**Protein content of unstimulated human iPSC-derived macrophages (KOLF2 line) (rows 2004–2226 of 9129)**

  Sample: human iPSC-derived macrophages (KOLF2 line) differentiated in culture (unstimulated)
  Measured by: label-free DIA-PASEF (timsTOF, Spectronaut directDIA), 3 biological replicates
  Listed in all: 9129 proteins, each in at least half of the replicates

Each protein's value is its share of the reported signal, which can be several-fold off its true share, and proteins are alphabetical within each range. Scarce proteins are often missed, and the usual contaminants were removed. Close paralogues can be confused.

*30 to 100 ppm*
Symbol	Protein
ABCD3	ATP-binding cassette sub-family D member 3
ABCE1	ATP-binding cassette sub-family E member 1
ABHD11	sn-1-specific diacylglycerol lipase ABHD11
ABHD16A	Phosphatidylserine lipase ABHD16A
ACAT2	Acetyl-CoA acetyltransferase, cytosolic
ACSS2	Acetyl-coenzyme A synthetase, cytoplasmic
ADGRE2	Adhesion G protein-coupled receptor E2
AGK	Acylglycerol kinase, mitochondrial
AK1	Adenylate kinase isoenzyme 1
ALG13	UDP-N-acetylglucosamine transferase subunit ALG13
ALG5	Dolichyl-phosphate beta-glucosyltransferase
ANXA7	Annexin A7
AP5Z1	AP-5 complex subunit zeta-1
ARF5	ADP-ribosylation factor 5
ARHGAP17	Rho GTPase-activating protein 17
ARHGAP26	Rho GTPase-activating protein 26
ARHGAP45	Rho GTPase-activating protein 45
ATP1B1	Sodium/potassium-transporting ATPase subunit beta-1
ATP2C1	Calcium-transporting ATPase type 2C member 1
ATP5MC1	ATP synthase F(0) complex subunit C1, mitochondrial
AUP1	Lipid droplet-regulating VLDL assembly factor AUP1
BCCIP	BRCA2 and CDKN1A-interacting protein
BCLAF1	Bcl-2-associated transcription factor 1
BOLA2	BolA-like protein 2
BOP1	Ribosome biogenesis protein BOP1
BTK	Tyrosine-protein kinase BTK
C8orf82	UPF0598 protein C8orf82
CAPN2	Calpain-2 catalytic subunit
CARD19	Caspase recruitment domain-containing protein 19
CC2D1A	Coiled-coil and C2 domain-containing protein 1A
CCDC134	Coiled-coil domain-containing protein 134
CCNY	Cyclin-Y
CEMIP2	Cell surface hyaluronidase CEMIP2
CEP170	Centrosomal protein of 170 kDa
CHMP4B	Charged multivesicular body protein 4b
CMPK2	UMP-CMP kinase 2, mitochondrial
CNOT1	CCR4-NOT transcription complex subunit 1
COA3	Cytochrome c oxidase assembly factor 3 homolog, mitochondrial
COA7	Cytochrome c oxidase assembly factor 7
COL11A1	Collagen alpha-1(XI) chain
COL6A1	Collagen alpha-1(VI) chain
COL6A3	Collagen alpha-3(VI) chain
COL9A1	Collagen alpha-1(IX) chain
COPS4	COP9 signalosome complex subunit 4
COPS5	COP9 signalosome complex subunit 5
CPSF1	Cleavage and polyadenylation specificity factor subunit 1
CRK	Adapter molecule crk
CRKL	Crk-like protein
CSPG4	Chondroitin sulfate proteoglycan 4
CSRP1	Cysteine and glycine-rich protein 1
CTNNB1	Catenin beta-1
CYP20A1	Cytochrome P450 20A1
DBR1	Lariat debranching enzyme
DDX23	Probable ATP-dependent RNA helicase DDX23
DDX27	Probable ATP-dependent RNA helicase DDX27
DDX56	Probable ATP-dependent RNA helicase DDX56
DHRS1	Dehydrogenase/reductase SDR family member 1
DIDO1	Death-inducer obliterator 1
DNAJC7	DnaJ homolog subfamily C member 7
DNAJC8	DnaJ homolog subfamily C member 8
DNAJC9	DnaJ homolog subfamily C member 9
DOCK4	Dedicator of cytokinesis protein 4
ECI2	Enoyl-CoA delta isomerase 2
EHBP1L1	EH domain-binding protein 1-like protein 1
EIF3D	Eukaryotic translation initiation factor 3 subunit D
EIF3M	Eukaryotic translation initiation factor 3 subunit M
EIF4G3	Eukaryotic translation initiation factor 4 gamma 3
ELMO1	Engulfment and cell motility protein 1
EMC7	Endoplasmic reticulum membrane protein complex subunit 7
EMD	Emerin
ENPP7	Ectonucleotide pyrophosphatase/phosphodiesterase family member 7
ENY2	Transcription and mRNA export factor ENY2
ERBIN	Erbin
ESRRB	Steroid hormone receptor ERR2
EXOSC3	Exosome complex component RRP40
EXOSC6	Exosome complex component MTR3
FAF2	FAS-associated factor 2
FAM98B	Protein FAM98B
FBP1	Fructose-1,6-bisphosphatase 1
FDX2	Ferredoxin-2, mitochondrial
FDXR	NADPH:adrenodoxin oxidoreductase, mitochondrial
FNDC3A	Fibronectin type-III domain-containing protein 3A
GADD45GIP1	Large ribosomal subunit protein mL64
GAPVD1	GTPase-activating protein and VPS9 domain-containing protein 1
GFUS	GDP-L-fucose synthase
GLG1	Golgi apparatus protein 1
GLRX5	Glutaredoxin-related protein 5, mitochondrial
GMIP	GEM-interacting protein
GTF2H3	General transcription factor IIH subunit 3
GTF2I	General transcription factor II-I
HEATR3	HEAT repeat-containing protein 3
HLA-DRA	HLA class II histocompatibility antigen, DR alpha chain
HLA-DRB1	HLA class II histocompatibility antigen, DRB1 beta chain
HTRA2	Serine protease HTRA2, mitochondrial
IBA57	Iron-sulfur cluster assembly factor IBA57, mitochondrial
IFI35	Interferon-induced 35 kDa protein
IFT57	Intraflagellar transport protein 57 homolog
IKBKG	NF-kappa-B essential modulator
INPP5D	Phosphatidylinositol 3,4,5-trisphosphate 5-phosphatase 1
IRGQ	Immunity-related GTPase family Q protein
ISYNA1	Inositol-3-phosphate synthase 1
KIF13A	Kinesin-like protein KIF13A
LSM7	U6 snRNA-associated Sm-like protein LSm7
LYRM7	Complex III assembly factor LYRM7
MAOA	Amine oxidase [flavin-containing] A
MAP2K1	Dual specificity mitogen-activated protein kinase kinase 1
MAP2K3	Dual specificity mitogen-activated protein kinase kinase 3
MAPK3	Mitogen-activated protein kinase 3
MBNL1	Muscleblind-like protein 1
MCM3	DNA replication licensing factor MCM3
MCM4	DNA replication licensing factor MCM4
MESD	LRP chaperone MESD
MFSD1	Lysosomal dipeptide transporter MFSD1
MGAT2	Alpha-1,6-mannosyl-glycoprotein 2-beta-N-acetylglucosaminyltransferase
MICAL1	[F-actin]-monooxygenase MICAL1
MIPEP	Mitochondrial intermediate peptidase
MIX23	Protein MIX23
MLEC	Malectin
MMS19	MMS19 nucleotide excision repair protein homolog
MRPL10	Large ribosomal subunit protein uL10m
MRPL53	Large ribosomal subunit protein mL53
MRPS15	Small ribosomal subunit protein uS15m
MRPS22	Small ribosomal subunit protein mS22
MRPS5	Small ribosomal subunit protein uS5m
MRRF	Ribosome-recycling factor, mitochondrial
MTIF2	Translation initiation factor IF-2, mitochondrial
MYDGF	Myeloid-derived growth factor
NAPG	Gamma-soluble NSF attachment protein
NCOR1	Nuclear receptor corepressor 1
NDUFA6	NADH dehydrogenase [ubiquinone] 1 alpha subcomplex subunit 6
NDUFAF7	Protein arginine methyltransferase NDUFAF7, mitochondrial
NDUFS5	NADH dehydrogenase [ubiquinone] iron-sulfur protein 5
NIPSNAP2	Protein NipSnap homolog 2
NOL9	Polynucleotide 5'-hydroxyl-kinase NOL9
NOLC1	Nucleolar and coiled-body phosphoprotein 1
NRDC	Nardilysin
NTPCR	Cancer-related nucleoside-triphosphatase
NUDT5	ADP-sugar pyrophosphatase
NUP210	Nuclear pore membrane glycoprotein 210
OGT	UDP-N-acetylglucosamine--peptide N-acetylglucosaminyltransferase 110 kDa subunit
PARL	Presenilin-associated rhomboid-like protein, mitochondrial
PARN	Poly(A)-specific ribonuclease PARN
PCCA	Propionyl-CoA carboxylase alpha chain, mitochondrial
PCYOX1	Prenylcysteine oxidase 1
PDCD10	Programmed cell death protein 10
PDLIM5	PDZ and LIM domain protein 5
PES1	Pescadillo homolog
PFDN1	Prefoldin subunit 1
PGM3	Phosphoacetylglucosamine mutase
PHF5A	PHD finger-like domain-containing protein 5A
PI4KA	Phosphatidylinositol 4-kinase alpha
PIK3C3	Phosphatidylinositol 3-kinase catalytic subunit type 3
PITPNB	Phosphatidylinositol transfer protein beta isoform
PLCB3	1-phosphatidylinositol 4,5-bisphosphate phosphodiesterase beta-3
PNPO	Pyridoxine-5'-phosphate oxidase
POLR1E	DNA-directed RNA polymerase I subunit RPA49
PPP1R12A	Protein phosphatase 1 regulatory subunit 12A
PPP1R21	Protein phosphatase 1 regulatory subunit 21
PPP2R5D	Serine/threonine-protein phosphatase 2A 56 kDa regulatory subunit delta isoform
PREB	Guanine nucleotide-exchange factor SEC12
PRKAA2	5'-AMP-activated protein kinase catalytic subunit alpha-2
PRKAR2B	cAMP-dependent protein kinase type II-beta regulatory subunit
PRMT5	Protein arginine N-methyltransferase 5
PTAFR	Platelet-activating factor receptor
PTDSS1	Phosphatidylserine synthase 1
RABIF	Guanine nucleotide exchange factor MSS4
RALA	Ras-related protein Ral-A
RECQL	ATP-dependent DNA helicase Q1
RFC4	Replication factor C subunit 4
RGPD8	RANBP2-like and GRIP domain-containing protein 8
RMDN1	Regulator of microtubule dynamics protein 1
RPL31	Large ribosomal subunit protein eL31
RPL36A	Large ribosomal subunit protein eL42
RRS1	Ribosome biogenesis regulatory protein homolog
RTN1	Reticulon-1
SAE1	SUMO-activating enzyme subunit 1
SARNP	SAP domain-containing ribonucleoprotein
SCPEP1	Retinoid-inducible serine carboxypeptidase
SEC16A	Protein transport protein Sec16A
SEC31A	Protein transport protein Sec31A
SEC61B	Protein transport protein Sec61 subunit beta
SEC63	Translocation protein SEC63 homolog
SERPINB1	Leukocyte elastase inhibitor
SERPINB9	Serpin B9
SLC25A1	Tricarboxylate transport protein, mitochondrial
SNRNP40	U5 small nuclear ribonucleoprotein 40 kDa protein
SNRPA	U1 small nuclear ribonucleoprotein A
SNX12	Sorting nexin-12
SRM	Spermidine synthase
SRSF5	Serine/arginine-rich splicing factor 5
STUB1	E3 ubiquitin-protein ligase CHIP
SYNJ2BP	Synaptojanin-2-binding protein
TBCB	Tubulin-folding cofactor B
TCEA1	Transcription elongation factor A protein 1
TDRD7	Tudor domain-containing protein 7
TIAL1	Nucleolysin TIAR
TM7SF3	Transmembrane 7 superfamily member 3
TMED5	Transmembrane emp24 domain-containing protein 5
TMED8	Protein TMED8
TMEM184C	Transmembrane protein 184C
TMX4	Thioredoxin-related transmembrane protein 4
TNFAIP8L2	Tumor necrosis factor alpha-induced protein 8-like protein 2
TOMM40	Mitochondrial import receptor subunit TOM40 homolog
TOMM7	Mitochondrial import receptor subunit TOM7 homolog
TOP2B	DNA topoisomerase 2-beta
TXNDC12	Thioredoxin domain-containing protein 12
TYROBP	TYRO protein tyrosine kinase-binding protein
UBAP1	Ubiquitin-associated protein 1
VBP1	Prefoldin subunit 3
VCPIP1	Deubiquitinating protein VCPIP1
VPS11	Vacuolar protein sorting-associated protein 11 homolog
VPS18	Vacuolar protein sorting-associated protein 18 homolog
VPS29	Vacuolar protein sorting-associated protein 29
WASF2	Actin-binding protein WASF2
WDR17	WD repeat-containing protein 17
WDR75	WD repeat-containing protein 75
WIPF1	WAS/WASL-interacting protein family member 1
WNK1	Serine/threonine-protein kinase WNK1
XPNPEP3	Xaa-Pro aminopeptidase 3
YME1L1	ATP-dependent zinc metalloprotease YME1L1
ZC3HAV1	Zinc finger CCCH-type antiviral protein 1
ZNF207	BUB3-interacting and GLEBS motif-containing protein ZNF207
ZZEF1	Zinc finger ZZ-type and EF-hand domain-containing protein 1